# PKS_ER domain-containing protein (RTN4IP1), Gallus gallus [A0A3Q2UAN0]

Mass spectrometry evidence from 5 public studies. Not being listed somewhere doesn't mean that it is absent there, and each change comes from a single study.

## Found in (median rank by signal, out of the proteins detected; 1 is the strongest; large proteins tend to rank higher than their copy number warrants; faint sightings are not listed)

- chondrogenic micromass culture: #2200 of 5900 (1 study)
- DT40 cells: #2900 of 6100 (1 study)
- liver: #2800 of 5300 (1 study)
- midbrain: #3400 of 5800 (1 study)
- brain: #4200 of 6300 (1 study)